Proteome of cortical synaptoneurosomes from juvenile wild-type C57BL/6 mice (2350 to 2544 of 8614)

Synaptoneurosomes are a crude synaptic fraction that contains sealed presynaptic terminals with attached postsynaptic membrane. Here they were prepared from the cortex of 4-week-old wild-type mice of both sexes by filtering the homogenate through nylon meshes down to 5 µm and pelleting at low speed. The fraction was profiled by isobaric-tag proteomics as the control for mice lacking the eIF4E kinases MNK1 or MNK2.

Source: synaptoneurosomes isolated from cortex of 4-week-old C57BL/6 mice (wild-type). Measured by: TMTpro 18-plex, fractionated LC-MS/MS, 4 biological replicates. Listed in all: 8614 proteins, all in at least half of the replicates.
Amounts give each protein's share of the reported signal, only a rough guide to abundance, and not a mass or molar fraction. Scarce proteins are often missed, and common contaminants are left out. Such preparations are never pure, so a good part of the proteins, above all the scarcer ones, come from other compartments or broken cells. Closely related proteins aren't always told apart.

{"rank": 2350, "gene": "Erp44", "description": "Endoplasmic reticulum resident protein 44", "abundance (%)": 0.011}
{"rank": 2351, "gene": "Jakmip2", "description": "Janus kinase and microtubule interacting protein 2", "abundance (%)": 0.011}
{"rank": 2352, "gene": "Tars3", "description": "Threonine--tRNA ligase 2, cytoplasmic", "abundance (%)": 0.011}
{"rank": 2353, "gene": "Fus", "description": "RNA-binding protein FUS", "abundance (%)": 0.011}
{"rank": 2354, "gene": "Clstn1", "description": "Calsyntenin-1", "abundance (%)": 0.011}
{"rank": 2355, "gene": "Mtx1", "description": "Metaxin-1", "abundance (%)": 0.011}
{"rank": 2356, "gene": "Vps11", "description": "Vacuolar protein sorting-associated protein 11 homolog", "abundance (%)": 0.011}
{"rank": 2357, "gene": "Ralbp1", "description": "RalA-binding protein 1", "abundance (%)": 0.011}
{"rank": 2358, "gene": "Ddhd1", "description": "DDHD domain containing 1", "abundance (%)": 0.011}
{"rank": 2359, "gene": "Hdac6", "description": "Protein deacetylase HDAC6", "abundance (%)": 0.011}
{"rank": 2360, "gene": "Prkag2", "description": "5'-AMP-activated protein kinase subunit gamma-2", "abundance (%)": 0.011}
{"rank": 2361, "gene": "Efnb2", "description": "Ephrin-B2", "abundance (%)": 0.011}
{"rank": 2362, "gene": "Igsf9b", "description": "Protein turtle homolog B", "abundance (%)": 0.011}
{"rank": 2363, "gene": "Nid2", "description": "Nidogen-2", "abundance (%)": 0.011}
{"rank": 2364, "gene": "Ndufb4", "description": "NADH dehydrogenase [ubiquinone] 1 beta subcomplex subunit 4", "abundance (%)": 0.011}
{"rank": 2365, "gene": "Cdc5l", "description": "Cell division cycle 5-like protein", "abundance (%)": 0.011}
{"rank": 2366, "gene": "Akap9", "description": "A-kinase anchor protein 9", "abundance (%)": 0.011}
{"rank": 2367, "gene": "Gtf3c1", "description": "General transcription factor 3C polypeptide 1", "abundance (%)": 0.011}
{"rank": 2368, "gene": "Ace", "description": "Angiotensin-converting enzyme", "abundance (%)": 0.011}
{"rank": 2369, "gene": "Fxr2", "description": "RNA-binding protein FXR2", "abundance (%)": 0.011}
{"rank": 2370, "gene": "Eps8", "description": "Epidermal growth factor receptor kinase substrate 8", "abundance (%)": 0.011}
{"rank": 2371, "gene": "Gsdme", "description": "Gasdermin-E", "abundance (%)": 0.011}
{"rank": 2372, "gene": "Syt11", "description": "Synaptotagmin-11", "abundance (%)": 0.011}
{"rank": 2373, "gene": "Pi4k2a", "description": "Phosphatidylinositol 4-kinase type 2-alpha", "abundance (%)": 0.011}
{"rank": 2374, "gene": "Phka1", "description": "Phosphorylase b kinase regulatory subunit alpha, skeletal muscle isoform", "abundance (%)": 0.011}
{"rank": 2375, "gene": "Lgals1", "description": "Galectin-1", "abundance (%)": 0.011}
{"rank": 2376, "gene": "Rasgrp2", "description": "RAS guanyl-releasing protein 2", "abundance (%)": 0.011}
{"rank": 2377, "gene": "Adam10", "description": "Disintegrin and metalloproteinase domain-containing protein 10", "abundance (%)": 0.011}
{"rank": 2378, "gene": "Vldlr", "description": "Very low-density lipoprotein receptor", "abundance (%)": 0.011}
{"rank": 2379, "gene": "Kcnj10", "description": "ATP-sensitive inward rectifier potassium channel 10", "abundance (%)": 0.011}
{"rank": 2380, "gene": "Anxa3", "description": "Annexin A3", "abundance (%)": 0.011}
{"rank": 2381, "gene": "Pmm2", "description": "Phosphomannomutase 2", "abundance (%)": 0.011}
{"rank": 2382, "gene": "Gabra4", "description": "Gamma-aminobutyric acid receptor subunit alpha-4", "abundance (%)": 0.011}
{"rank": 2383, "gene": "Ube2n", "description": "Ubiquitin-conjugating enzyme E2 N", "abundance (%)": 0.011}
{"rank": 2384, "gene": "Gbf1", "description": "Golgi-specific brefeldin A-resistance guanine nucleotide exchange factor 1", "abundance (%)": 0.011}
{"rank": 2385, "gene": "Pmm1", "description": "Phosphomannomutase 1", "abundance (%)": 0.011}
{"rank": 2386, "gene": "Cd82", "description": "CD82 antigen", "abundance (%)": 0.011}
{"rank": 2387, "gene": "Uchl3/Uchl4", "description": "Ubiquitin carboxyl-terminal hydrolase isozyme L3", "abundance (%)": 0.011}
{"rank": 2388, "gene": "Ilk", "description": "Scaffold protein ILK", "abundance (%)": 0.011}
{"rank": 2389, "gene": "Mobp", "description": "Myelin-associated oligodendrocyte basic protein", "abundance (%)": 0.011}
{"rank": 2390, "gene": "Psmd5", "description": "26S proteasome non-ATPase regulatory subunit 5", "abundance (%)": 0.011}
{"rank": 2391, "gene": "Emd", "description": "Emerin", "abundance (%)": 0.011}
{"rank": 2392, "gene": "Cpt1c", "description": "Palmitoyl thioesterase CPT1C", "abundance (%)": 0.011}
{"rank": 2393, "gene": "Itgb1", "description": "Integrin beta-1", "abundance (%)": 0.011}
{"rank": 2394, "gene": "Them4", "description": "Acyl-coenzyme A thioesterase THEM4", "abundance (%)": 0.011}
{"rank": 2395, "gene": "Ipo4", "description": "Importin-4", "abundance (%)": 0.011}
{"rank": 2396, "gene": "Dctn3", "description": "Dynactin subunit 3", "abundance (%)": 0.011}
{"rank": 2397, "gene": "Rpl17", "description": "Large ribosomal subunit protein uL22", "abundance (%)": 0.011}
{"rank": 2398, "gene": "Uba5", "description": "Ubiquitin-like modifier-activating enzyme 5", "abundance (%)": 0.011}
{"rank": 2399, "gene": "Th", "description": "Tyrosine 3-monooxygenase", "abundance (%)": 0.011}
{"rank": 2400, "gene": "Banf1", "description": "Barrier-to-autointegration factor", "abundance (%)": 0.011}
{"rank": 2401, "gene": "Asah1", "description": "Acid ceramidase", "abundance (%)": 0.011}
{"rank": 2402, "gene": "Dennd4a", "description": "DENN domain containing 4A", "abundance (%)": 0.011}
{"rank": 2403, "gene": "Dnajc3", "description": "DnaJ homolog subfamily C member 3", "abundance (%)": 0.011}
{"rank": 2404, "gene": "Agps", "description": "Alkyldihydroxyacetonephosphate synthase, peroxisomal", "abundance (%)": 0.011}
{"rank": 2405, "gene": "Prkar1b", "description": "cAMP-dependent protein kinase type I-beta regulatory subunit", "abundance (%)": 0.011}
{"rank": 2406, "gene": "Wipf3", "description": "WAS/WASL-interacting protein family member 3", "abundance (%)": 0.011}
{"rank": 2407, "gene": "Acss2", "description": "Acetyl-coenzyme A synthetase, cytoplasmic", "abundance (%)": 0.011}
{"rank": 2408, "gene": "Lxn", "description": "Latexin", "abundance (%)": 0.011}
{"rank": 2409, "gene": "Uqcr10", "description": "Cytochrome b-c1 complex subunit 9", "abundance (%)": 0.011}
{"rank": 2410, "gene": "Cotl1", "description": "Coactosin-like protein", "abundance (%)": 0.011}
{"rank": 2411, "gene": "Arfip2", "description": "Arfaptin-2", "abundance (%)": 0.011}
{"rank": 2412, "gene": "Ddx17", "description": "Probable ATP-dependent RNA helicase DDX17", "abundance (%)": 0.011}
{"rank": 2413, "gene": "Syap1", "description": "Synapse-associated protein 1", "abundance (%)": 0.011}
{"rank": 2414, "gene": "Wipi2", "description": "WD repeat domain phosphoinositide-interacting protein 2", "abundance (%)": 0.011}
{"rank": 2415, "gene": "Gpcpd1", "description": "Glycerophosphocholine phosphodiesterase GPCPD1", "abundance (%)": 0.011}
{"rank": 2416, "gene": "Nop58", "description": "Nucleolar protein 58", "abundance (%)": 0.011}
{"rank": 2417, "gene": "Ttc39c", "description": "Tetratricopeptide repeat protein 39C", "abundance (%)": 0.011}
{"rank": 2418, "gene": "Mlc1", "description": "Membrane protein MLC1", "abundance (%)": 0.011}
{"rank": 2419, "gene": "Tubb2b", "description": "Tubulin beta-2B chain", "abundance (%)": 0.011}
{"rank": 2420, "gene": "Rmdn1", "description": "Regulator of microtubule dynamics protein 1", "abundance (%)": 0.01}
{"rank": 2421, "gene": "Cracd", "description": "Capping protein-inhibiting regulator of actin dynamics", "abundance (%)": 0.01}
{"rank": 2422, "gene": "Psmb7", "description": "Proteasome subunit beta type-7", "abundance (%)": 0.01}
{"rank": 2423, "gene": "Pcyox1l", "description": "Prenylcysteine oxidase 1-like", "abundance (%)": 0.01}
{"rank": 2424, "gene": "Dgkg", "description": "Diacylglycerol kinase gamma", "abundance (%)": 0.01}
{"rank": 2425, "gene": "Nhlrc2", "description": "NHL repeat-containing protein 2", "abundance (%)": 0.01}
{"rank": 2426, "gene": "Mrpl15", "description": "Large ribosomal subunit protein uL15m", "abundance (%)": 0.01}
{"rank": 2427, "gene": "Srpk2", "description": "SRSF protein kinase 2", "abundance (%)": 0.01}
{"rank": 2428, "gene": "RO60", "description": "RNA-binding protein Ro60", "abundance (%)": 0.01}
{"rank": 2429, "gene": "Rida", "description": "2-iminobutanoate/2-iminopropanoate deaminase", "abundance (%)": 0.01}
{"rank": 2430, "gene": "Mgrn1", "description": "E3 ubiquitin-protein ligase MGRN1", "abundance (%)": 0.01}
{"rank": 2431, "gene": "Asns", "description": "Asparagine synthetase [glutamine-hydrolyzing]", "abundance (%)": 0.01}
{"rank": 2432, "gene": "Stub1", "description": "E3 ubiquitin-protein ligase CHIP", "abundance (%)": 0.01}
{"rank": 2433, "gene": "Ptgr3", "description": "Prostaglandin reductase-3", "abundance (%)": 0.01}
{"rank": 2434, "gene": "Khsrp", "description": "Far upstream element-binding protein 2", "abundance (%)": 0.01}
{"rank": 2435, "gene": "Hecw1", "description": "E3 ubiquitin-protein ligase HECW1", "abundance (%)": 0.01}
{"rank": 2436, "gene": "Fam120c", "description": "Constitutive coactivator of PPAR-gamma-like protein 2", "abundance (%)": 0.01}
{"rank": 2437, "gene": "Nae1", "description": "NEDD8-activating enzyme E1 regulatory subunit", "abundance (%)": 0.01}
{"rank": 2438, "gene": "Reps2", "description": "RalBP1-associated Eps domain-containing protein 2", "abundance (%)": 0.01}
{"rank": 2439, "gene": "Ccdc85a", "description": "Coiled-coil domain-containing protein 85A", "abundance (%)": 0.01}
{"rank": 2440, "gene": "Cpt2", "description": "Carnitine O-palmitoyltransferase 2, mitochondrial", "abundance (%)": 0.01}
{"rank": 2441, "gene": "Nnt", "description": "NAD(P) transhydrogenase, mitochondrial", "abundance (%)": 0.01}
{"rank": 2442, "gene": "Rap1a", "description": "Ras-related protein Rap-1A", "abundance (%)": 0.01}
{"rank": 2443, "gene": "Nrp1", "description": "Neuropilin-1", "abundance (%)": 0.01}
{"rank": 2444, "gene": "Amer2", "description": "APC membrane recruitment protein 2", "abundance (%)": 0.01}
{"rank": 2445, "gene": "Mtpn", "description": "Myotrophin", "abundance (%)": 0.01}
{"rank": 2446, "gene": "Ndufa3", "description": "NADH dehydrogenase [ubiquinone] 1 alpha subcomplex subunit 3", "abundance (%)": 0.01}
{"rank": 2447, "gene": "Ppip5k1", "description": "Inositol hexakisphosphate and diphosphoinositol-pentakisphosphate kinase 1", "abundance (%)": 0.01}
{"rank": 2448, "gene": "Rps15", "description": "Small ribosomal subunit protein uS19", "abundance (%)": 0.01}
{"rank": 2449, "gene": "Csmd1", "description": "CUB and sushi domain-containing protein 1", "abundance (%)": 0.01}
{"rank": 2450, "gene": "Coq9", "description": "Ubiquinone biosynthesis protein COQ9, mitochondrial", "abundance (%)": 0.01}
{"rank": 2451, "gene": "Pcp4", "description": "Calmodulin regulator protein PCP4", "abundance (%)": 0.01}
{"rank": 2452, "gene": "Gga1", "description": "ADP-ribosylation factor-binding protein GGA1", "abundance (%)": 0.01}
{"rank": 2453, "gene": "Hnrnpa0", "description": "Heterogeneous nuclear ribonucleoprotein A0", "abundance (%)": 0.01}
{"rank": 2454, "gene": "Lama5", "description": "Laminin subunit alpha-5", "abundance (%)": 0.01}
{"rank": 2455, "gene": "Grhpr", "description": "Glyoxylate reductase/hydroxypyruvate reductase", "abundance (%)": 0.01}
{"rank": 2456, "gene": "Rpl15", "description": "Large ribosomal subunit protein eL15", "abundance (%)": 0.01}
{"rank": 2457, "gene": "Chordc1", "description": "Cysteine and histidine-rich domain-containing protein 1", "abundance (%)": 0.01}
{"rank": 2458, "gene": "Arpp19", "description": "cAMP-regulated phosphoprotein 19", "abundance (%)": 0.01}
{"rank": 2459, "gene": "Crkl", "description": "Crk-like protein", "abundance (%)": 0.01}
{"rank": 2460, "gene": "Qki", "description": "KH domain-containing RNA-binding protein QKI", "abundance (%)": 0.01}
{"rank": 2461, "gene": "Dpp9", "description": "Dipeptidyl peptidase 9", "abundance (%)": 0.01}
{"rank": 2462, "gene": "Sez6l2", "description": "Seizure 6-like protein 2", "abundance (%)": 0.01}
{"rank": 2463, "gene": "Xpo5", "description": "Exportin-5", "abundance (%)": 0.01}
{"rank": 2464, "gene": "Khdrbs1", "description": "KH domain-containing, RNA-binding, signal transduction-associated protein 1", "abundance (%)": 0.01}
{"rank": 2465, "gene": "Sars2", "description": "Serine--tRNA ligase, mitochondrial", "abundance (%)": 0.01}
{"rank": 2466, "gene": "Ddhd2", "description": "Triacylglycerol hydrolase DDHD2", "abundance (%)": 0.01}
{"rank": 2467, "gene": "Cpd", "description": "Carboxypeptidase D", "abundance (%)": 0.01}
{"rank": 2468, "gene": "Arhgap25", "description": "Rho GTPase-activating protein 25", "abundance (%)": 0.01}
{"rank": 2469, "gene": "Shisa9", "description": "Protein shisa-9", "abundance (%)": 0.01}
{"rank": 2470, "gene": "Acot11", "description": "Acyl-coenzyme A thioesterase 11", "abundance (%)": 0.01}
{"rank": 2471, "gene": "Skic3", "description": "Superkiller complex protein 3", "abundance (%)": 0.01}
{"rank": 2472, "gene": "Gnpda1", "description": "Glucosamine-6-phosphate deaminase 1", "abundance (%)": 0.01}
{"rank": 2473, "gene": "Cryzl1", "description": "Quinone oxidoreductase-like protein 1", "abundance (%)": 0.01}
{"rank": 2474, "gene": "Sgtb", "description": "Small glutamine-rich tetratricopeptide repeat-containing protein beta", "abundance (%)": 0.01}
{"rank": 2475, "gene": "Copg2", "description": "Coatomer subunit gamma-2", "abundance (%)": 0.01}
{"rank": 2476, "gene": "Pip4k2a", "description": "Phosphatidylinositol 5-phosphate 4-kinase type-2 alpha", "abundance (%)": 0.01}
{"rank": 2477, "gene": "Slc9a6", "description": "Sodium/hydrogen exchanger 6", "abundance (%)": 0.01}
{"rank": 2478, "gene": "Lrsam1", "description": "E3 ubiquitin-protein ligase LRSAM1", "abundance (%)": 0.01}
{"rank": 2479, "gene": "Hbs1l", "description": "HBS1-like protein", "abundance (%)": 0.01}
{"rank": 2480, "gene": "Rpl13a", "description": "Large ribosomal subunit protein uL13", "abundance (%)": 0.01}
{"rank": 2481, "gene": "Rps24", "description": "Small ribosomal subunit protein eS24", "abundance (%)": 0.01}
{"rank": 2482, "gene": "Fkbp8", "description": "Peptidyl-prolyl cis-trans isomerase FKBP8", "abundance (%)": 0.01}
{"rank": 2483, "gene": "Pithd1", "description": "PITH domain-containing protein 1", "abundance (%)": 0.01}
{"rank": 2484, "gene": "Srp68", "description": "Signal recognition particle subunit SRP68", "abundance (%)": 0.01}
{"rank": 2485, "gene": "Gatb", "description": "Glutamyl-tRNA(Gln) amidotransferase subunit B, mitochondrial", "abundance (%)": 0.01}
{"rank": 2486, "gene": "Pip5k1a", "description": "Phosphatidylinositol 4-phosphate 5-kinase type-1 alpha", "abundance (%)": 0.01}
{"rank": 2487, "gene": "Ubqln1", "description": "Ubiquilin-1", "abundance (%)": 0.01}
{"rank": 2488, "gene": "Blvra", "description": "Biliverdin reductase A", "abundance (%)": 0.01}
{"rank": 2489, "gene": "Igf2r", "description": "Cation-independent mannose-6-phosphate receptor", "abundance (%)": 0.01}
{"rank": 2490, "gene": "Aass", "description": "Alpha-aminoadipic semialdehyde synthase, mitochondrial", "abundance (%)": 0.01}
{"rank": 2491, "gene": "Naa35", "description": "N-alpha-acetyltransferase 35, NatC auxiliary subunit", "abundance (%)": 0.01}
{"rank": 2492, "gene": "Ndrg1", "description": "Protein NDRG1", "abundance (%)": 0.01}
{"rank": 2493, "gene": "Lemd3", "description": "Inner nuclear membrane protein Man1", "abundance (%)": 0.01}
{"rank": 2494, "gene": "Prkaca", "description": "cAMP-dependent protein kinase catalytic subunit alpha", "abundance (%)": 0.01}
{"rank": 2495, "gene": "Abca2", "description": "ATP-binding cassette sub-family A member 2", "abundance (%)": 0.01}
{"rank": 2496, "gene": "Hdac4", "description": "Histone deacetylase 4", "abundance (%)": 0.01}
{"rank": 2497, "gene": "Itpa", "description": "Inosine triphosphate pyrophosphatase", "abundance (%)": 0.01}
{"rank": 2498, "gene": "Copg1", "description": "Coatomer subunit gamma-1", "abundance (%)": 0.01}
{"rank": 2499, "gene": "Akr1b10", "description": "aldose reductase", "abundance (%)": 0.01}
{"rank": 2500, "gene": "Slc44a1", "description": "Choline transporter-like protein 1", "abundance (%)": 0.01}
{"rank": 2501, "gene": "Sort1", "description": "Sortilin", "abundance (%)": 0.01}
{"rank": 2502, "gene": "Mrps5", "description": "Small ribosomal subunit protein uS5m", "abundance (%)": 0.01}
{"rank": 2503, "gene": "Pick1", "description": "PRKCA-binding protein", "abundance (%)": 0.01}
{"rank": 2504, "gene": "Frmd4a", "description": "FERM domain-containing protein 4A", "abundance (%)": 0.01}
{"rank": 2505, "gene": "Ppp6r1", "description": "Serine/threonine-protein phosphatase 6 regulatory subunit 1", "abundance (%)": 0.01}
{"rank": 2506, "gene": "Brinp2", "description": "BMP/retinoic acid-inducible neural-specific protein 2", "abundance (%)": 0.01}
{"rank": 2507, "gene": "Akt3", "description": "RAC-gamma serine/threonine-protein kinase", "abundance (%)": 0.01}
{"rank": 2508, "gene": "Eri3", "description": "ERI1 exoribonuclease 3", "abundance (%)": 0.01}
{"rank": 2509, "gene": "Bcar1", "description": "Breast cancer anti-estrogen resistance protein 1", "abundance (%)": 0.01}
{"rank": 2510, "gene": "Nrbp2", "description": "Nuclear receptor-binding protein 2", "abundance (%)": 0.0099}
{"rank": 2511, "gene": "Dhx29", "description": "ATP-dependent RNA helicase DHX29", "abundance (%)": 0.0099}
{"rank": 2512, "gene": "Ndufc2", "description": "NADH dehydrogenase [ubiquinone] 1 subunit C2", "abundance (%)": 0.0099}
{"rank": 2513, "gene": "Mms19", "description": "MMS19 nucleotide excision repair protein homolog", "abundance (%)": 0.0099}
{"rank": 2514, "gene": "Nup153", "description": "Nuclear pore complex protein Nup153", "abundance (%)": 0.0099}
{"rank": 2515, "gene": "Nmt2", "description": "Glycylpeptide N-tetradecanoyltransferase 2", "abundance (%)": 0.0099}
{"rank": 2516, "gene": "Dennd4b", "description": "DENN domain-containing protein 4B", "abundance (%)": 0.0099}
{"rank": 2517, "gene": "Bmpr2", "description": "Bone morphogenetic protein receptor type-2", "abundance (%)": 0.0099}
{"rank": 2518, "gene": "Sash1", "description": "SAM and SH3 domain-containing protein 1", "abundance (%)": 0.0099}
{"rank": 2519, "gene": "Nans", "description": "N-acetylneuraminate-9-phosphate synthase", "abundance (%)": 0.0099}
{"rank": 2520, "gene": "Atl3", "description": "Atlastin-3", "abundance (%)": 0.0099}
{"rank": 2521, "gene": "Hsdl1", "description": "Inactive hydroxysteroid dehydrogenase-like protein 1", "abundance (%)": 0.0099}
{"rank": 2522, "gene": "Carmil2", "description": "Capping protein, Arp2/3 and myosin-I linker protein 2", "abundance (%)": 0.0099}
{"rank": 2523, "gene": "Elp2", "description": "Elongator complex protein 2", "abundance (%)": 0.0099}
{"rank": 2524, "gene": "Setd7", "description": "Histone-lysine N-methyltransferase SETD7", "abundance (%)": 0.0099}
{"rank": 2525, "gene": "Ankle2", "description": "Ankyrin repeat and LEM domain-containing protein 2", "abundance (%)": 0.0099}
{"rank": 2526, "gene": "Sh3pxd2a", "description": "SH3 and PX domain-containing protein 2A", "abundance (%)": 0.0099}
{"rank": 2527, "gene": "Cnn3", "description": "Calponin-3", "abundance (%)": 0.0099}
{"rank": 2528, "gene": "Pex5", "description": "Peroxisomal targeting signal 1 receptor", "abundance (%)": 0.0099}
{"rank": 2529, "gene": "Ptprg", "description": "Receptor-type tyrosine-protein phosphatase gamma", "abundance (%)": 0.0099}
{"rank": 2530, "gene": "Cyria", "description": "CYFIP-related Rac1 interactor A", "abundance (%)": 0.0099}
{"rank": 2531, "gene": "Atp6v1f", "description": "V-type proton ATPase subunit F", "abundance (%)": 0.0099}
{"rank": 2532, "gene": "Chat", "description": "Choline O-acetyltransferase", "abundance (%)": 0.0099}
{"rank": 2533, "gene": "Trappc11", "description": "Trafficking protein particle complex subunit 11", "abundance (%)": 0.0099}
{"rank": 2534, "gene": "Mlycd", "description": "Malonyl-CoA decarboxylase, mitochondrial", "abundance (%)": 0.0099}
{"rank": 2535, "gene": "Ccdc6", "description": "Coiled-coil domain-containing protein 6", "abundance (%)": 0.0099}
{"rank": 2536, "gene": "Snx7", "description": "Sorting nexin-7", "abundance (%)": 0.0098}
{"rank": 2537, "gene": "Clcn6", "description": "H(+)/Cl(-) exchange transporter 6", "abundance (%)": 0.0098}
{"rank": 2538, "gene": "Dusp3", "description": "Dual specificity protein phosphatase 3", "abundance (%)": 0.0098}
{"rank": 2539, "gene": "Hdac2", "description": "Histone deacetylase 2", "abundance (%)": 0.0098}
{"rank": 2540, "gene": "Mocs3", "description": "Adenylyltransferase and sulfurtransferase MOCS3", "abundance (%)": 0.0098}
{"rank": 2541, "gene": "Plxna3", "description": "Plexin-A3", "abundance (%)": 0.0098}
{"rank": 2542, "gene": "Spart", "description": "Spartin", "abundance (%)": 0.0098}
{"rank": 2543, "gene": "Scyl1", "description": "N-terminal kinase-like protein", "abundance (%)": 0.0098}
{"rank": 2544, "gene": "Ptpn5", "description": "Tyrosine-protein phosphatase non-receptor type 5", "abundance (%)": 0.0098}